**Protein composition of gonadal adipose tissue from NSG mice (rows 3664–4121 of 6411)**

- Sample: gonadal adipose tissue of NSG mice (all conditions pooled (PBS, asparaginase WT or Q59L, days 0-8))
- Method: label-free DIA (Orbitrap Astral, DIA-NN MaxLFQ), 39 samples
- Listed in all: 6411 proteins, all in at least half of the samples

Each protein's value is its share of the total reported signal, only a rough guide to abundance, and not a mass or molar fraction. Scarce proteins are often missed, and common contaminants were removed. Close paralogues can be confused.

| rank | symbol | accession | amount (ppm) |
| --- | --- | --- | --- |
| 3664 | Ndufb1 | P0DN34 | 23 |
| 3665 | Spon1 | Q8VCC9 | 23 |
| 3666 | Ppp1r11 | Q8K1L5 | 23 |
| 3667 | Gpkow | Q56A08 | 23 |
| 3668 | Hectd1 | Q69ZR2 | 23 |
| 3669 | Septin5 | Q9Z2Q6 | 23 |
| 3670 | Thoc1 | Q8R3N6 | 23 |
| 3671 | Trim56 | Q80VI1 | 23 |
| 3672 | Ppwd1 | Q8CEC6 | 23 |
| 3673 | Folh1 | O35409 | 23 |
| 3674 | Bola3 | Q8CEI1 | 22 |
| 3675 | Nfia | Q02780 | 22 |
| 3676 | Sik2 | Q8CFH6 | 22 |
| 3677 | Hykk | Q5U5V2 | 22 |
| 3678 | Cd48 | P18181 | 22 |
| 3679 | Masp1 | P98064 | 22 |
| 3680 | Clptm1 | Q8VBZ3 | 22 |
| 3681 | Slc28a1 | E9PXX9 | 22 |
| 3682 | Rft1 | Q8C3B8 | 22 |
| 3683 | Fbln2 | P37889 | 22 |
| 3684 | Rab2b | P59279 | 22 |
| 3685 | Mrps25 | Q9D125 | 22 |
| 3686 | Ergic3 | Q9CQE7 | 22 |
| 3687 | Zcchc8 | Q9CYA6 | 22 |
| 3688 | Mapk12 | O08911 | 22 |
| 3689 | Znf638 | Q61464 | 22 |
| 3690 | Olfml1 | Q8BSH2 | 22 |
| 3691 | Rfk | Q8CFV9 | 22 |
| 3692 | Gas7 | Q60780 | 22 |
| 3693 | Aldh18a1 | Q9Z110 | 22 |
| 3694 | Sptlc1 | O35704 | 22 |
| 3695 | Cherp | Q8CGZ0 | 22 |
| 3696 | Atp8a1 | P70704 | 22 |
| 3697 | Gnpnat1 | Q9JK38 | 22 |
| 3698 | Smarce1 | O54941 | 22 |
| 3699 | Pald1 | P70261 | 22 |
| 3700 | Zbtb20 | Q8K0L9 | 22 |
| 3701 | Dlgap4 | B1AZP2 | 22 |
| 3702 | Q9D937 | Q9D937 | 22 |
| 3703 | Chchd6 | Q91VN4 | 22 |
| 3704 | P10404 | P10404 | 22 |
| 3705 | Jmjd8 | Q3TA59 | 22 |
| 3706 | Baiap2 | Q8BKX1 | 22 |
| 3707 | Ank2 | Q8C8R3 | 22 |
| 3708 | Snw1 | Q9CSN1 | 22 |
| 3709 | Ifit3 | Q64345 | 22 |
| 3710 | Map2k6 | P70236 | 22 |
| 3711 | Mndal | D0QMC3 | 22 |
| 3712 | Med22 | Q62276 | 22 |
| 3713 | Acap2 | Q6ZQK5 | 22 |
| 3714 | Psmg1 | Q9JK23 | 22 |
| 3715 | Pi4k2a | Q2TBE6 | 22 |
| 3716 | Apbb1ip | Q8R5A3 | 22 |
| 3717 | Vps16 | Q920Q4 | 22 |
| 3718 | Rbm22 | Q8BHS3 | 22 |
| 3719 | Cd248 | Q91V98 | 22 |
| 3720 | Sirpa | P97797 | 22 |
| 3721 | Sdhaf4 | Q8BTE0 | 22 |
| 3722 | Dusp23 | Q6NT99 | 22 |
| 3723 | Arhgef6 | Q8K4I3 | 22 |
| 3724 | Lrch1 | P62046 | 22 |
| 3725 | Osbpl2 | Q8BX94 | 22 |
| 3726 | Nrbf2 | Q8VCQ3 | 22 |
| 3727 | Slc30a9 | Q5IRJ6 | 22 |
| 3728 | Gpsm3 | Q3U1Z5 | 22 |
| 3729 | Fhod1 | Q6P9Q4 | 22 |
| 3730 | Itgav | P43406 | 22 |
| 3731 | Semg1 | Q8BS30 | 22 |
| 3732 | Dhps | Q3TXU5 | 22 |
| 3733 | Snx17 | Q8BVL3 | 22 |
| 3734 | Psme3ip1 | Q91WE2 | 22 |
| 3735 | Lrrc25 | Q8K1T1 | 22 |
| 3736 | Ctso | Q8BM88 | 22 |
| 3737 | Vars2 | Q3U2A8 | 22 |
| 3738 | Brcc3 | P46737 | 22 |
| 3739 | Insr | P15208 | 22 |
| 3740 | Plin2 | P43883 | 22 |
| 3741 | Stk4 | Q9JI11 | 22 |
| 3742 | Dpyd | Q8CHR6 | 22 |
| 3743 | Il16 | O54824 | 22 |
| 3744 | Aox2 | Q5SGK3 | 22 |
| 3745 | Stx16 | Q8BVI5 | 22 |
| 3746 | Mindy2 | Q6PDI6 | 22 |
| 3747 | Mtpap | Q9D0D3 | 22 |
| 3748 | Fxn | O35943 | 22 |
| 3749 | Atp6ap2 | Q9CYN9 | 22 |
| 3750 | Ggh | Q9Z0L8 | 22 |
| 3751 | Nck2 | O55033 | 22 |
| 3752 | Tgoln2 | Q62314 | 22 |
| 3753 | Eefsec | Q9JHW4 | 22 |
| 3754 | Enpp2 | Q9R1E6 | 22 |
| 3755 | Timmdc1 | Q8BUY5 | 22 |
| 3756 | Anapc13 | Q8R034 | 22 |
| 3757 | Mcl1 | P97287 | 22 |
| 3758 | Fam50a | Q9WV03 | 22 |
| 3759 | Arl2bp | Q9D385 | 22 |
| 3760 | Fam177a1 | Q8BR63 | 22 |
| 3761 | Pkn1 | P70268 | 22 |
| 3762 | 9330159F19Rik | D3Z623 | 22 |
| 3763 | Mrpl47 | Q8K2Y7 | 22 |
| 3764 | Fcer1g | P20491 | 22 |
| 3765 | Bcas3 | Q8CCN5 | 22 |
| 3766 | Srgap2 | Q91Z67 | 22 |
| 3767 | Ppp1r1a | Q9ERT9 | 22 |
| 3768 | F13b | Q07968 | 22 |
| 3769 | Wipf1 | Q8K1I7 | 22 |
| 3770 | Sugp1 | Q8CH02 | 22 |
| 3771 | Tbcel | Q8C5W3 | 22 |
| 3772 | Pex6 | Q99LC9 | 22 |
| 3773 | Pank1 | Q8K4K6 | 21 |
| 3774 | Ascc1 | Q9D8Z1 | 21 |
| 3775 | Rad21 | Q61550 | 21 |
| 3776 | Grsf1 | Q8C5Q4 | 21 |
| 3777 | Dyrk1a | Q61214 | 21 |
| 3778 | Gcc1 | Q9D4H2 | 21 |
| 3779 | Rprd1b | Q9CSU0 | 21 |
| 3780 | Pxdn | Q3UQ28 | 21 |
| 3781 | Vti1a | O89116 | 21 |
| 3782 | C1ra | Q8CG16 | 21 |
| 3783 | Nup153 | E9Q3G8 | 21 |
| 3784 | Dcaf5 | Q80T85 | 21 |
| 3785 | Ssu72 | Q9CY97 | 21 |
| 3786 | Pdpk1 | Q9Z2A0 | 21 |
| 3787 | Alg9 | Q8VDI9 | 21 |
| 3788 | Erlin1 | Q91X78 | 21 |
| 3789 | Uckl1 | Q91YL3 | 21 |
| 3790 | Dcp1a | Q91YD3 | 21 |
| 3791 | Map4k4 | P97820 | 21 |
| 3792 | Ppp4r1 | Q8K2V1 | 21 |
| 3793 | Ube2z | Q3UE37 | 21 |
| 3794 | Fhod3 | Q76LL6 | 21 |
| 3795 | Fgd5 | Q80UZ0 | 21 |
| 3796 | Snrk | Q8VDU5 | 21 |
| 3797 | Agpat4 | Q8K4X7 | 21 |
| 3798 | Ubl4a | P21126 | 21 |
| 3799 | Vps33b | P59016 | 21 |
| 3800 | Stk38l | Q7TSE6 | 21 |
| 3801 | Tmod1 | P49813 | 21 |
| 3802 | Wdr46 | Q9Z0H1 | 21 |
| 3803 | Scrn1 | Q9CZC8 | 21 |
| 3804 | Alox5ap | P30355 | 21 |
| 3805 | Eef2k | O08796 | 21 |
| 3806 | Naa20 | P61600 | 21 |
| 3807 | Chkb | O55229 | 21 |
| 3808 | Filip1l | Q6P6L0 | 21 |
| 3809 | Nova1 | Q9JKN6 | 21 |
| 3810 | Atxn3 | Q9CVD2 | 21 |
| 3811 | Selenop | P70274 | 21 |
| 3812 | Ece1 | Q4PZA2 | 21 |
| 3813 | Thumpd3 | P97770 | 21 |
| 3814 | Thoc2 | B1AZI6 | 21 |
| 3815 | Acot8 | P58137 | 21 |
| 3816 | Tapt1 | Q4VBD2 | 21 |
| 3817 | Slc4a4 | O88343 | 21 |
| 3818 | Tbcc | Q8VCN9 | 21 |
| 3819 | Ppfia1 | B2RXQ2 | 21 |
| 3820 | Septin6 | Q9R1T4 | 21 |
| 3821 | Cog1 | Q9Z160 | 21 |
| 3822 | Maip1 | Q8BHE8 | 21 |
| 3823 | Q8K039 | Q8K039 | 21 |
| 3824 | Fig4 | Q91WF7 | 21 |
| 3825 | Gabpa | Q00422 | 21 |
| 3826 | Csnk1d | Q9DC28 | 21 |
| 3827 | Afap1 | Q80YS6 | 21 |
| 3828 | Yipf3 | Q3UDR8 | 21 |
| 3829 | Selenof | Q9ERR7 | 21 |
| 3830 | Arhgap31 | A6X8Z5 | 21 |
| 3831 | Isca1 | Q9D924 | 21 |
| 3832 | Tbc1d15 | Q9CXF4 | 21 |
| 3833 | Larp4 | Q8BWW4 | 21 |
| 3834 | Igtp | Q9DCE9 | 21 |
| 3835 | Kif3b | Q61771 | 21 |
| 3836 | Kctd10 | Q922M3 | 21 |
| 3837 | Pip4k2b | Q80XI4 | 21 |
| 3838 | Mtfr1l | Q9CWE0 | 21 |
| 3839 | Cuedc1 | Q8R3V6 | 21 |
| 3840 | Ift22 | Q9DAI2 | 21 |
| 3841 | Rbsn | Q80Y56 | 21 |
| 3842 | Ormdl1 | Q921I0 | 21 |
| 3843 | Tk2 | Q9R088 | 21 |
| 3844 | Zeb2 | Q9R0G7 | 21 |
| 3845 | Paf1 | Q8K2T8 | 21 |
| 3846 | Efl1 | Q8C0D5 | 21 |
| 3847 | Etfrf1 | Q91V16 | 21 |
| 3848 | Psmg4 | P0C7N9 | 21 |
| 3849 | Flad1 | Q8R123 | 21 |
| 3850 | Fars2 | Q99M01 | 21 |
| 3851 | Itpr2 | Q9Z329 | 21 |
| 3852 | Ano3 | A2AHL1 | 21 |
| 3853 | Dock11 | A2AF47 | 21 |
| 3854 | Arhgap5 | P97393 | 21 |
| 3855 | Akap9 | Q70FJ1 | 21 |
| 3856 | Commd8 | Q9CZG3 | 21 |
| 3857 | Sigmar1 | O55242 | 21 |
| 3858 | Rcor1 | Q8CFE3 | 21 |
| 3859 | B3gat3 | P58158 | 21 |
| 3860 | Tmem45b | Q8VCZ2 | 21 |
| 3861 | Ssh3 | Q8K330 | 21 |
| 3862 | Ptpra | P18052 | 21 |
| 3863 | Mtm1 | Q9Z2C5 | 21 |
| 3864 | Mrpl3 | Q99N95 | 21 |
| 3865 | Pcp4l1 | Q6W8Q3 | 21 |
| 3866 | Trmt5 | Q9D0C4 | 21 |
| 3867 | Ccz1 | Q8C1Y8 | 21 |
| 3868 | Cog7 | Q3UM29 | 21 |
| 3869 | Smad2 | Q62432 | 21 |
| 3870 | Eng | Q63961 | 21 |
| 3871 | Tspan8 | Q8R3G9 | 21 |
| 3872 | Nelfcd | Q922L6 | 21 |
| 3873 | Coq10a | A0A1W2P7J1 | 21 |
| 3874 | Mob4 | Q6PEB6 | 21 |
| 3875 | Tmem223 | Q9CQE2 | 21 |
| 3876 | Srxn1 | Q9D975 | 21 |
| 3877 | Prkab1 | Q9R078 | 21 |
| 3878 | Crlf3 | Q9Z2L7 | 21 |
| 3879 | Lama3 | Q61789 | 21 |
| 3880 | Slc25a19 | Q9DAM5 | 21 |
| 3881 | Eps8l2 | Q99K30 | 21 |
| 3882 | Ldlr | P35951 | 21 |
| 3883 | Dock7 | Q8R1A4 | 21 |
| 3884 | Plxna1 | P70206 | 21 |
| 3885 | Cdk2 | P97377 | 21 |
| 3886 | Cbl | P22682 | 21 |
| 3887 | Nceh1 | Q8BLF1 | 21 |
| 3888 | Lyrm4 | Q8K215 | 20 |
| 3889 | Chmp2a | Q9DB34 | 20 |
| 3890 | Rpa1 | Q8VEE4 | 20 |
| 3891 | Taok3 | Q8BYC6 | 20 |
| 3892 | Arid1a | A2BH40 | 20 |
| 3893 | Coro2b | Q8BH44 | 20 |
| 3894 | Fbxo3 | Q9DC63 | 20 |
| 3895 | Atg16l1 | Q8C0J2 | 20 |
| 3896 | Polr2c | P97760 | 20 |
| 3897 | Evl | P70429 | 20 |
| 3898 | Pank2 | Q7M753 | 20 |
| 3899 | Srp14 | P16254 | 20 |
| 3900 | Ylpm1 | Q9R0I7 | 20 |
| 3901 | Sema4a | Q62178 | 20 |
| 3902 | Thoc6 | Q5U4D9 | 20 |
| 3903 | Arhgef11 | Q68FM7 | 20 |
| 3904 | Xpnpep3 | B7ZMP1 | 20 |
| 3905 | Fut11 | Q8BHC9 | 20 |
| 3906 | Dnajb6 | O54946 | 20 |
| 3907 | Fyb1 | O35601 | 20 |
| 3908 | Hycc2 | Q8C729 | 20 |
| 3909 | Mcm2 | P97310 | 20 |
| 3910 | Eif2s3y | Q9Z0N2 | 20 |
| 3911 | Arap3 | Q8R5G7 | 20 |
| 3912 | Pals2 | Q9JLB0 | 20 |
| 3913 | Bltp3b | A2RSJ4 | 20 |
| 3914 | Gfpt2 | Q9Z2Z9 | 20 |
| 3915 | Inpp5d | Q9ES52 | 20 |
| 3916 | Q8C3W1 | Q8C3W1 | 20 |
| 3917 | Tmtc3 | Q8BRH0 | 20 |
| 3918 | Rbm26 | Q6NZN0 | 20 |
| 3919 | Mrpl14 | Q9D1I6 | 20 |
| 3920 | Champ1 | Q8K327 | 20 |
| 3921 | Pla2g7 | Q60963 | 20 |
| 3922 | Mthfd1l | Q3V3R1 | 20 |
| 3923 | Rnf40 | Q3U319 | 20 |
| 3924 | Keap1 | Q9Z2X8 | 20 |
| 3925 | Mtmr2 | Q9Z2D1 | 20 |
| 3926 | Cc2d1a | Q8K1A6 | 20 |
| 3927 | Ankle2 | Q6P1H6 | 20 |
| 3928 | Serpina3i | D3Z450 | 20 |
| 3929 | Pkp2 | Q9CQ73 | 20 |
| 3930 | Cdkn1b | P46414 | 20 |
| 3931 | Ears2 | Q9CXJ1 | 20 |
| 3932 | Eif2b4 | Q61749 | 20 |
| 3933 | Creld2 | Q9CYA0 | 20 |
| 3934 | RO60 | O08848 | 20 |
| 3935 | Cetn2 | Q9R1K9 | 20 |
| 3936 | Oga | Q9EQQ9 | 20 |
| 3937 | Mocos | Q14CH1 | 20 |
| 3938 | H2-Ab1 | P01921 | 20 |
| 3939 | Slc7a5 | Q9Z127 | 20 |
| 3940 | Pdcl | Q9DBX2 | 20 |
| 3941 | Tor3a | Q9ER38 | 20 |
| 3942 | Mrto4 | Q9D0I8 | 20 |
| 3943 | Gstm4 | Q8R5I6 | 20 |
| 3944 | Wdr45 | Q91VM3 | 20 |
| 3945 | Lyve1 | Q8BHC0 | 20 |
| 3946 | Dda1 | Q9D9Z5 | 20 |
| 3947 | Hgfac | Q9R098 | 20 |
| 3948 | Eef1akmt1 | Q9CY45 | 20 |
| 3949 | Eml3 | Q8VC03 | 20 |
| 3950 | Ppp1r3d | A2AJW4 | 20 |
| 3951 | Gucy1a1 | Q9ERL9 | 20 |
| 3952 | Srrm1 | Q52KI8 | 20 |
| 3953 | Ube2a | Q9Z255 | 20 |
| 3954 | Impa2 | Q91UZ5 | 20 |
| 3955 | Ptprc | P06800 | 20 |
| 3956 | Ntan1 | Q64311 | 20 |
| 3957 | Tbc1d4 | Q8BYJ6 | 20 |
| 3958 | Ivns1abp | Q920Q8 | 20 |
| 3959 | Trappc9 | Q3U0M1 | 20 |
| 3960 | Gmpr2 | Q99L27 | 20 |
| 3961 | Cyp51a1 | Q8K0C4 | 20 |
| 3962 | Nfyc | P70353 | 20 |
| 3963 | Cpeb4 | Q7TN98 | 20 |
| 3964 | Golt1b | Q9CR60 | 20 |
| 3965 | Abcb10 | Q9JI39 | 20 |
| 3966 | Ctdsp1 | P58466 | 20 |
| 3967 | Pex7 | P97865 | 20 |
| 3968 | Rrp9 | Q91WM3 | 20 |
| 3969 | Cmtr1 | Q9DBC3 | 20 |
| 3970 | Pus7 | Q91VU7 | 20 |
| 3971 | Birc6 | O88738 | 20 |
| 3972 | Homer3 | Q99JP6 | 20 |
| 3973 | Rasa1 | E9PYG6 | 20 |
| 3974 | Dgat2 | Q9DCV3 | 20 |
| 3975 | Kif1b | Q60575 | 20 |
| 3976 | Unc45a | Q99KD5 | 20 |
| 3977 | Cdc23 | Q8BGZ4 | 20 |
| 3978 | Smad1 | P70340 | 20 |
| 3979 | Lrrc8c | Q8R502 | 20 |
| 3980 | Pde4dip | Q80YT7 | 20 |
| 3981 | Ppp1r13l | Q5I1X5 | 20 |
| 3982 | Rex1bd | Q9CYZ6 | 20 |
| 3983 | Spg21 | Q9CQC8 | 20 |
| 3984 | Arg1 | Q61176 | 20 |
| 3985 | Xab2 | Q9DCD2 | 20 |
| 3986 | Vps51 | Q3UVL4 | 20 |
| 3987 | Tbc1d5 | Q80XQ2 | 20 |
| 3988 | Rps6kb2 | Q9Z1M4 | 20 |
| 3989 | Mfsd3 | Q5U419 | 20 |
| 3990 | Ifit1 | Q64282 | 19 |
| 3991 | Cybc1 | Q3TYS2 | 19 |
| 3992 | Nfkb1 | P25799 | 19 |
| 3993 | Cdc42ep2 | Q8JZX9 | 19 |
| 3994 | Usp39 | Q3TIX9 | 19 |
| 3995 | Cdc16 | Q8R349 | 19 |
| 3996 | Ampd3 | O08739 | 19 |
| 3997 | Trp53rka | Q5U452 | 19 |
| 3998 | Mertk | Q60805 | 19 |
| 3999 | Gpaa1 | Q9WTK3 | 19 |
| 4000 | Odr4 | Q4PJX1 | 19 |
| 4001 | Nrbp1 | Q99J45 | 19 |
| 4002 | Clcc1 | Q99LI2 | 19 |
| 4003 | Atp11c | Q9QZW0 | 19 |
| 4004 | Supt6h | Q62383 | 19 |
| 4005 | Arel1 | Q8CHG5 | 19 |
| 4006 | Ubtd1 | Q91WB7 | 19 |
| 4007 | Jmy | Q9QXM1 | 19 |
| 4008 | Stambp | Q9CQ26 | 19 |
| 4009 | Tmed1 | Q3V009 | 19 |
| 4010 | Tmem263 | Q9DAM7 | 19 |
| 4011 | Gga2 | Q6P5E6 | 19 |
| 4012 | Rabl3 | Q9D4V7 | 19 |
| 4013 | Prcp | Q7TMR0 | 19 |
| 4014 | Uqcc1 | Q9CWU6 | 19 |
| 4015 | Neu1 | O35657 | 19 |
| 4016 | Tbc1d10a | P58802 | 19 |
| 4017 | Alox12 | P39655 | 19 |
| 4018 | Chid1 | Q922Q9 | 19 |
| 4019 | Tom1l1 | Q923U0 | 19 |
| 4020 | Atp9b | P98195 | 19 |
| 4021 | Trip12 | G5E870 | 19 |
| 4022 | Znf512 | Q69Z99 | 19 |
| 4023 | Usp19 | Q3UJD6 | 19 |
| 4024 | Syk | P48025 | 19 |
| 4025 | Cttnbp2nl | Q99LJ0 | 19 |
| 4026 | Cdc73 | Q8JZM7 | 19 |
| 4027 | Cd93 | O89103 | 19 |
| 4028 | Extl2 | Q9ES89 | 19 |
| 4029 | Slc12a7 | Q9WVL3 | 19 |
| 4030 | Eif2b2 | Q99LD9 | 19 |
| 4031 | Plxnd1 | Q3UH93 | 19 |
| 4032 | Gipc1 | Q9Z0G0 | 19 |
| 4033 | Ptcd3 | Q14C51 | 19 |
| 4034 | Ttc1 | Q91Z38 | 19 |
| 4035 | Luzp1 | Q8R4U7 | 19 |
| 4036 | Gabarapl1 | Q8R3R8 | 19 |
| 4037 | Fbxl20 | Q9CZV8 | 19 |
| 4038 | Tbce | Q8CIV8 | 19 |
| 4039 | Oxld1 | Q9CR10 | 19 |
| 4040 | Smim20 | D3Z7Q2 | 19 |
| 4041 | Mipep | A6H611 | 19 |
| 4042 | Lias | Q99M04 | 19 |
| 4043 | Usp24 | B1AY13 | 19 |
| 4044 | Znfx1 | Q8R151 | 19 |
| 4045 | Parp4 | E9PYK3 | 19 |
| 4046 | Lrba | Q9ESE1 | 19 |
| 4047 | Gas6 | Q61592 | 19 |
| 4048 | Unc119 | Q9Z2R6 | 19 |
| 4049 | Ncf2 | O70145 | 19 |
| 4050 | Praf2 | Q9JIG8 | 19 |
| 4051 | Med28 | Q920D3 | 19 |
| 4052 | Lvrn | Q2KHK3 | 19 |
| 4053 | Zhx3 | Q8C0Q2 | 19 |
| 4054 | Itgb5 | O70309 | 19 |
| 4055 | Xpot | Q9CRT8 | 19 |
| 4056 | Ifngr1 | P15261 | 19 |
| 4057 | Bloc1s5 | Q8R015 | 19 |
| 4058 | H1f10 | A0A991ENW0 | 19 |
| 4059 | Wipf2 | Q6PEV3 | 19 |
| 4060 | Tspan14 | Q8QZY6 | 19 |
| 4061 | Alg10b | Q3UGP8 | 19 |
| 4062 | Mtfr1 | Q99MB2 | 19 |
| 4063 | Pkp4 | Q68FH0 | 19 |
| 4064 | Inf2 | Q0GNC1 | 19 |
| 4065 | Trpv2 | Q9WTR1 | 19 |
| 4066 | Cdc26 | Q99JP4 | 19 |
| 4067 | Frg1 | P97376 | 19 |
| 4068 | Odad2 | B2RY50 | 19 |
| 4069 | Fbxw9 | F8VPX2 | 19 |
| 4070 | Glipr2 | Q9CYL5 | 19 |
| 4071 | Crisp1 | Q03401 | 19 |
| 4072 | Mlst8 | Q9DCJ1 | 19 |
| 4073 | Tor1b | Q9ER41 | 19 |
| 4074 | Nat10 | Q8K224 | 19 |
| 4075 | Fbxo6 | Q9QZN4 | 19 |
| 4076 | Scyl2 | Q8CFE4 | 19 |
| 4077 | Dhx32 | Q8BZS9 | 19 |
| 4078 | Grb10 | Q60760 | 19 |
| 4079 | Wdr41 | Q3UDP0 | 19 |
| 4080 | Arhgef40 | Q3UPH7 | 19 |
| 4081 | Nop2 | Q922K7 | 19 |
| 4082 | Mios | Q8VE19 | 19 |
| 4083 | Skic3 | F8VPK0 | 19 |
| 4084 | Mad1l1 | Q9WTX8 | 19 |
| 4085 | Adgrg2 | Q8CJ12 | 19 |
| 4086 | Nup107 | Q8BH74 | 19 |
| 4087 | Bcas2 | Q9D287 | 19 |
| 4088 | Mrps7 | Q80X85 | 19 |
| 4089 | Tes | P47226 | 19 |
| 4090 | Fhip2a | Q8CDM8 | 19 |
| 4091 | Smap1 | Q91VZ6 | 19 |
| 4092 | Ogfod3 | Q9D136 | 19 |
| 4093 | Rpa3 | Q9CQ71 | 19 |
| 4094 | Masp2 | Q91WP0 | 19 |
| 4095 | Chmp7 | Q8R1T1 | 18 |
| 4096 | Iba57 | Q8CAK1 | 18 |
| 4097 | Jcad | Q5DTX6 | 18 |
| 4098 | S100a13 | P97352 | 18 |
| 4099 | Crnkl1 | P63154 | 18 |
| 4100 | Mrpl2 | Q9D773 | 18 |
| 4101 | Pfdn6 | Q03958 | 18 |
| 4102 | Mgmt | P26187 | 18 |
| 4103 | Sh3pxd2b | A2AAY5 | 18 |
| 4104 | Zc3h4 | Q6ZPZ3 | 18 |
| 4105 | Poldip3 | Q8BG81 | 18 |
| 4106 | Rdh13 | Q8CEE7 | 18 |
| 4107 | Aida | Q8C4Q6 | 18 |
| 4108 | Tomm34 | Q9CYG7 | 18 |
| 4109 | Abcb9 | Q9JJ59 | 18 |
| 4110 | Cog5 | Q8C0L8 | 18 |
| 4111 | Fam13a | Q8BGI4 | 18 |
| 4112 | Aoc1l3 | Q6WIZ7 | 18 |
| 4113 | Rabac1 | Q9Z0S9 | 18 |
| 4114 | Sh3gl3 | Q62421 | 18 |
| 4115 | Cdh11 | P55288 | 18 |
| 4116 | Drap1 | Q9D6N5 | 18 |
| 4117 | Klhl9 | Q6ZPT1 | 18 |
| 4118 | Zng1 | Q8VEH6 | 18 |
| 4119 | Fads1 | Q920L1 | 18 |
| 4120 | Timm23 | Q9WTQ8 | 18 |
| 4121 | Anapc7 | Q9WVM3 | 18 |